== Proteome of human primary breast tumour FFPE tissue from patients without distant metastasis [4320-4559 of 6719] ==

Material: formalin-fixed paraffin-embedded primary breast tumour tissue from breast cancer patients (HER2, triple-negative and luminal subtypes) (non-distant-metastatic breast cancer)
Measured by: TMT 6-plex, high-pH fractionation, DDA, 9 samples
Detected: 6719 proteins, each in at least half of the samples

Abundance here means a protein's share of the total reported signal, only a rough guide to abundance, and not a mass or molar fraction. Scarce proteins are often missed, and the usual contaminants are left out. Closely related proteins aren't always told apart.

Anaphase-promoting complex subunit 1 (ANAPC1): 24 ppm; ATP-dependent RNA helicase DDX24 (DDX24): 24 ppm; Mitochondrial import inner membrane translocase subunit Tim23 (TIMM23): 24 ppm; Phosphatidylcholine transfer protein (PCTP): 24 ppm; Cytochrome c oxidase subunit 7C, mitochondrial (COX7C): 24 ppm; Reticulophagy regulator 3 (RETREG3): 24 ppm; Leukocyte receptor cluster member 1 (LENG1): 24 ppm; Histone-lysine N-methyltransferase SETD7 (SETD7): 24 ppm; NADH-ubiquinone oxidoreductase chain 2 (MT-ND2): 24 ppm; Transcription factor E3 (TFE3): 24 ppm; E3 ubiquitin-protein ligase RNF14 (RNF14): 24 ppm; Dynein light chain 2, cytoplasmic (DYNLL2): 24 ppm; Immunoglobulin lambda variable 7-43 (IGLV7-43): 24 ppm; DNA-directed RNA polymerase III subunit RPC2 (POLR3B): 24 ppm; Nuclear pore complex protein Nup50 (NUP50): 24 ppm; Retrotransposon Gag-like protein 8C (RTL8C): 24 ppm; Dystonin (DST): 24 ppm; Ras-related protein Rab-33B (RAB33B): 24 ppm; DNA methyltransferase 1-associated protein 1 (DMAP1): 24 ppm; ADP-ribose pyrophosphatase, mitochondrial (NUDT9): 24 ppm; SWI/SNF-related matrix-associated actin-dependent regulator of chromatin subfamily A member 1 (SMARCA1): 24 ppm; TNF receptor-associated factor 2 (TRAF2): 24 ppm; Four and a half LIM domains protein 1 (FHL1): 24 ppm; Myeloid leukemia factor 2 (MLF2): 24 ppm; DAZ-associated protein 1 (DAZAP1): 24 ppm; Protein FAM32A (FAM32A): 24 ppm; Methylated-DNA--protein-cysteine methyltransferase (MGMT): 24 ppm.
2-(3-amino-3-carboxypropyl)histidine synthase subunit 2 (DPH2): 24 ppm; Peptidyl-prolyl cis-trans isomerase FKBP7 (FKBP7): 24 ppm; Man(5)GlcNAc(2)-PP-dolichol translocation protein RFT1 (RFT1): 24 ppm; Pre-mRNA-splicing factor ISY1 homolog (ISY1): 23 ppm; Pleckstrin homology domain-containing family A member 6 (PLEKHA6): 23 ppm; Zinc finger CCHC domain-containing protein 8 (ZCCHC8): 23 ppm; Kinesin-like protein KIF21A (KIF21A): 23 ppm; NADH-ubiquinone oxidoreductase chain 5 (MT-ND5): 23 ppm; DNA damage-binding protein 2 (DDB2): 23 ppm; Transcription factor JunD (JUND): 23 ppm; Protein wntless homolog (WLS): 23 ppm; Short-chain dehydrogenase/reductase 3 (DHRS3): 23 ppm; COUP transcription factor 2 (NR2F2): 23 ppm; Ragulator complex protein LAMTOR2 (LAMTOR2): 23 ppm; Arsenite methyltransferase (AS3MT): 23 ppm; Golgi SNAP receptor complex member 2 (GOSR2): 23 ppm; BRISC complex subunit Abraxas 2 (ABRAXAS2): 23 ppm; Sideroflexin-2 (SFXN2): 23 ppm; Coiled-coil domain-containing protein 134 (CCDC134): 23 ppm; Cytosolic iron-sulfur assembly component 2B (CIAO2B): 23 ppm; Sulfiredoxin-1 (SRXN1): 23 ppm; Ubiquitin thioesterase otulin (OTULIN): 23 ppm; Sarcoplasmic/endoplasmic reticulum calcium ATPase regulator ARLN (ARLN): 23 ppm; Immunoglobulin lambda constant 7 (IGLC7): 23 ppm; SAYSvFN domain-containing protein 1 (SAYSD1): 23 ppm, seen in 6 of 9; Multivesicular body subunit 12A (MVB12A): 23 ppm; Galactose-1-phosphate uridylyltransferase (GALT): 23 ppm.
Peroxisomal trans-2-enoyl-CoA reductase (PECR): 23 ppm; Glutamyl aminopeptidase (ENPEP): 23 ppm; Autophagy-related protein 9A (ATG9A): 23 ppm; cAMP-regulated phosphoprotein 19 (ARPP19): 23 ppm; Ubiquilin-2 (UBQLN2): 23 ppm; ATP-dependent RNA helicase DHX8 (DHX8): 23 ppm; Partitioning defective 6 homolog beta (PARD6B): 23 ppm; Disintegrin and metalloproteinase domain-containing protein 17 (ADAM17): 23 ppm; 18S rRNA (guanine-N(7))-methyltransferase (BUD23): 23 ppm; Vesicle transport protein SEC20 (BNIP1): 23 ppm; VIP36-like protein (LMAN2L): 23 ppm; 2-oxoglutarate and iron-dependent oxygenase domain-containing protein 2 (OGFOD2): 23 ppm; Immunoglobulin lambda variable 3-19 (IGLV3-19): 23 ppm; Complex I intermediate-associated protein 30, mitochondrial (NDUFAF1): 23 ppm; Alpha-1,6-mannosyl-glycoprotein 2-beta-N-acetylglucosaminyltransferase (MGAT2): 23 ppm; Dehydrogenase/reductase SDR family member 13 (DHRS13): 23 ppm; Terminal uridylyltransferase 7 (TUT7): 23 ppm; Ribonuclease H2 subunit B (RNASEH2B): 23 ppm; Syndecan-2 (SDC2): 23 ppm; Protein FAM3B (FAM3B): 23 ppm, seen in 6 of 9; Hepatocyte nuclear factor 3-alpha (FOXA1): 23 ppm; Actin, alpha skeletal muscle (ACTA1): 23 ppm; Laminin subunit beta-3 (LAMB3): 23 ppm; Prenylated Rab acceptor protein 1 (RABAC1): 23 ppm; ADP-ribosylation factor-like protein 15 (ARL15): 23 ppm; Transmembrane protein 11, mitochondrial (TMEM11): 23 ppm; Prostaglandin reductase 3 (PTGR3): 23 ppm.
Sex hormone-binding globulin (SHBG): 23 ppm; Putative ATP-dependent RNA helicase DHX57 (DHX57): 23 ppm; Ubiquitin-conjugating enzyme E2 R2 (UBE2R2): 23 ppm; Vacuolar protein sorting-associated protein 41 homolog (VPS41): 23 ppm; DENN domain-containing protein 3 (DENND3): 23 ppm; Ubiquitin-associated domain-containing protein 1 (UBAC1): 23 ppm; Engulfment and cell motility protein 3 (ELMO3): 23 ppm; Ankyrin repeat domain-containing protein 13A (ANKRD13A): 23 ppm; Serine beta-lactamase-like protein LACTB, mitochondrial (LACTB): 23 ppm; Diphthine methyl ester synthase (DPH5): 23 ppm; Gamma-taxilin (TXLNG): 23 ppm; ATP-dependent RNA helicase DHX58 (DHX58): 23 ppm; Methyl-CpG-binding domain protein 3 (MBD3): 23 ppm; Divergent protein kinase domain 2A (DIPK2A): 23 ppm; Torsin-1A-interacting protein 2 (TOR1AIP2): 23 ppm; Erbin (ERBIN): 23 ppm; Ubiquinol-cytochrome c reductase complex assembly factor 2 (UQCC2): 23 ppm; Nucleolar GTP-binding protein 2 (GNL2): 23 ppm; Myotubularin-related protein 9 (MTMR9): 23 ppm; Protein phosphatase 1H (PPM1H): 23 ppm; Myosin light chain 1/3, skeletal muscle isoform (MYL1): 23 ppm; BRI3-binding protein (BRI3BP): 23 ppm; AMP deaminase 3 (AMPD3): 23 ppm; Carbonic anhydrase 12 (CA12): 23 ppm; DDB1- and CUL4-associated factor 11 (DCAF11): 23 ppm; Serine/threonine-protein kinase SIK3 (SIK3): 23 ppm; Matrilin-2 (MATN2): 23 ppm.
E3 ubiquitin-protein ligase ZNF598 (ZNF598): 23 ppm; N-alpha-acetyltransferase 35, NatC auxiliary subunit (NAA35): 23 ppm; Protein yippee-like 5 (YPEL5): 23 ppm; Sorting nexin-30 (SNX30): 23 ppm; Arf-GAP with SH3 domain, ANK repeat and PH domain-containing protein 1 (ASAP1): 22 ppm; Mitogen-activated protein kinase kinase kinase 2 (MAP3K2): 22 ppm; RNA-binding protein 34 (RBM34): 22 ppm; 5-cytosine rRNA methyltransferase NSUN4 (NSUN4): 22 ppm; T-cell surface glycoprotein CD8 alpha chain (CD8A): 22 ppm; Lipid scramblase CLPTM1L (CLPTM1L): 22 ppm; Constitutive coactivator of PPAR-gamma-like protein 2 (FAM120C): 22 ppm; N-terminal Xaa-Pro-Lys N-methyltransferase 1 (NTMT1): 22 ppm; Serpin B8 (SERPINB8): 22 ppm; Vang-like protein 1 (VANGL1): 22 ppm; Golgin subfamily A member 1 (GOLGA1): 22 ppm; REST corepressor 1 (RCOR1): 22 ppm; E3 ubiquitin-protein ligase RNF181 (RNF181): 22 ppm; Rho-related GTP-binding protein RhoC (RHOC): 22 ppm; Cysteine sulfinic acid decarboxylase (CSAD): 22 ppm; Erlin-1 (ERLIN1): 22 ppm; Phospholipid-transporting ATPase IC (ATP8B1): 22 ppm; Reticulon-2 (RTN2): 22 ppm; Docking protein 2 (DOK2): 22 ppm; TBC1 domain family member 2B (TBC1D2B): 22 ppm; mRNA decay activator protein ZFP36L2 (ZFP36L2): 22 ppm; PAX3- and PAX7-binding protein 1 (PAXBP1): 22 ppm; E3 ubiquitin-protein ligase TRIM4 (TRIM4): 22 ppm.
CD276 antigen (CD276): 22 ppm; Serum paraoxonase/arylesterase 2 (PON2): 22 ppm; Steryl-sulfatase (STS): 22 ppm; StAR-related lipid transfer protein 7, mitochondrial (STARD7): 22 ppm; 5'-nucleotidase domain-containing protein 3 (NT5DC3): 22 ppm; F-BAR and double SH3 domains protein 1 (FCHSD1): 22 ppm; PH-interacting protein (PHIP): 22 ppm; Serine/threonine-protein kinase 3 (STK3): 22 ppm; Ubiquilin-4 (UBQLN4): 22 ppm; Dedicator of cytokinesis protein 5 (DOCK5): 22 ppm; Proline-serine-threonine phosphatase-interacting protein 1 (PSTPIP1): 22 ppm; Baculoviral IAP repeat-containing protein 2 (BIRC2): 22 ppm; Scavenger receptor class B member 1 (SCARB1): 22 ppm; Nuclear speckle splicing regulatory protein 1 (NSRP1): 22 ppm; Anaphase-promoting complex subunit 5 (ANAPC5): 22 ppm; MOB kinase activator 3A (MOB3A): 22 ppm; Probable tRNA(His) guanylyltransferase (THG1L): 22 ppm; Induced myeloid leukemia cell differentiation protein Mcl-1 (MCL1): 22 ppm; Zinc finger protein ubi-d4 (DPF2): 22 ppm; ATP-dependent RNA helicase DDX55 (DDX55): 22 ppm; Transmembrane protein 192 (TMEM192): 22 ppm; 5-formyltetrahydrofolate cyclo-ligase (MTHFS): 22 ppm; Small integral membrane protein 7 (SMIM7): 22 ppm; Integrator complex subunit 11 (INTS11): 22 ppm; Mitochondrial fission process protein 1 (MTFP1): 22 ppm; Protein AAR2 homolog (AAR2): 22 ppm; SAP30-binding protein (SAP30BP): 22 ppm.
Small ribosomal subunit protein bS21m (MRPS21): 22 ppm; Small integral membrane protein 12 (SMIM12): 22 ppm; Synaptotagmin-like protein 2 (SYTL2): 22 ppm; Glutaredoxin-related protein 5, mitochondrial (GLRX5): 22 ppm; Progranulin (GRN): 22 ppm; Collagen alpha-1(IV) chain (COL4A1): 22 ppm; Transforming growth factor beta-1 proprotein (TGFB1): 22 ppm; Sarcolemmal membrane-associated protein (SLMAP): 22 ppm; Glycerol-3-phosphate acyltransferase 4 (GPAT4): 22 ppm; Zinc finger MIZ domain-containing protein 2 (ZMIZ2): 22 ppm; Transmembrane protein 120A (TMEM120A): 22 ppm; NLR family member X1 (NLRX1): 22 ppm; SAGA-associated factor 29 (SGF29): 22 ppm; Ubiquitin carboxyl-terminal hydrolase 4 (USP4): 22 ppm; Chromodomain-helicase-DNA-binding protein 3 (CHD3): 22 ppm; Kappa-casein (CSN3): 22 ppm, seen in 6 of 9; Histone-lysine N-methyltransferase EHMT2 (EHMT2): 22 ppm; Rho GTPase-activating protein 27 (ARHGAP27): 22 ppm; Exosome complex component RRP46 (EXOSC5): 22 ppm; CWF19-like protein 1 (CWF19L1): 22 ppm; Neprilysin (MME): 22 ppm; BOS complex subunit TMEM147 (TMEM147): 22 ppm; Unconventional prefoldin RPB5 interactor 1 (URI1): 22 ppm; Sterile alpha motif domain-containing protein 9-like (SAMD9L): 22 ppm; Autophagy-related protein 101 (ATG101): 22 ppm, seen in 6 of 9; Opioid growth factor receptor-like protein 1 (OGFRL1): 22 ppm; Transcription factor SOX-9 (SOX9): 22 ppm.
MICOS complex subunit MIC26 (APOO): 21 ppm; Acylphosphatase-2 (ACYP2): 21 ppm; Chloride intracellular channel protein 3 (CLIC3): 21 ppm; tRNA (guanine(27)-N(2))-dimethyltransferase (TRMT1L): 21 ppm; M-phase phosphoprotein 6 (MPHOSPH6): 21 ppm; Myomegalin (PDE4DIP): 21 ppm; Arylsulfatase B (ARSB): 21 ppm; Protein YIPF6 (YIPF6): 21 ppm; OTU domain containing 6B, isoform CRA_b (OTUD6B): 21 ppm; ATP-dependent RNA helicase DDX50 (DDX50): 21 ppm; FERM, ARHGEF and pleckstrin domain-containing protein 2 (FARP2): 21 ppm; NADH-cytochrome b5 reductase 2 (CYB5R2): 21 ppm; Uridine-cytidine kinase-like 1 (UCKL1): 21 ppm; Embryonal Fyn-associated substrate (EFS): 21 ppm; Pre-mRNA-splicing factor ATP-dependent RNA helicase PRP16 (DHX38): 21 ppm; Protein farnesyltransferase subunit beta (FNTB): 21 ppm; Hexosaminidase D (HEXD): 21 ppm; Ribonuclease P protein subunit p20 (POP7): 21 ppm; Exosome complex component RRP40 (EXOSC3): 21 ppm; Serum response factor-binding protein 1 (SRFBP1): 21 ppm; E3 ubiquitin-protein ligase HERC2 (HERC2): 21 ppm; Starch-binding domain-containing protein 1 (STBD1): 21 ppm; RAF proto-oncogene serine/threonine-protein kinase (RAF1): 21 ppm; Putative RNA-binding protein Luc7-like 1 (LUC7L): 21 ppm; Mitochondrial pyruvate carrier 1 (MPC1): 21 ppm; Carboxypeptidase N subunit 2 (CPN2): 21 ppm; Transmembrane protein 160 (TMEM160): 21 ppm.
TGF-beta-activated kinase 1 and MAP3K7-binding protein 1 (TAB1): 21 ppm; Phosphorylase b kinase regulatory subunit alpha, skeletal muscle isoform (PHKA1): 21 ppm; Histone-lysine N-methyltransferase SMYD3 (SMYD3): 21 ppm; Presenilin-associated rhomboid-like protein, mitochondrial (PARL): 21 ppm; Eukaryotic elongation factor 2 kinase (EEF2K): 21 ppm; Mitochondrial glutathione transporter SLC25A40 (SLC25A40): 21 ppm; GTPase IMAP family member 1 (GIMAP1): 21 ppm; Pachytene checkpoint protein 2 homolog (TRIP13): 21 ppm; GATOR2 complex protein WDR59 (WDR59): 21 ppm; Nicotinamide/nicotinic acid mononucleotide adenylyltransferase 3 (NMNAT3): 21 ppm; Calcium/calmodulin-dependent protein kinase type 1D (CAMK1D): 21 ppm; Ribosyldihydronicotinamide dehydrogenase [quinone] (NQO2): 21 ppm; Insulin-like growth factor-binding protein 7 (IGFBP7): 21 ppm; HCG1818442, isoform CRA_a (FAM195B): 21 ppm; LIM and calponin homology domains-containing protein 1 (LIMCH1): 21 ppm; Protein Shroom1 (SHROOM1): 21 ppm, seen in 6 of 9; Synaptopodin-2 (SYNPO2): 21 ppm; Mortality factor 4-like protein 2 (MORF4L2): 21 ppm; SH2 domain-containing protein 4A (SH2D4A): 21 ppm; Syntaxin-binding protein 1 (STXBP1): 21 ppm; Cytospin-B (SPECC1): 21 ppm; Pseudouridine-5'-phosphatase (PUDP): 21 ppm; Rho guanine nucleotide exchange factor 10-like protein (ARHGEF10L): 21 ppm; CCR4-NOT transcription complex subunit 10 (CNOT10): 21 ppm.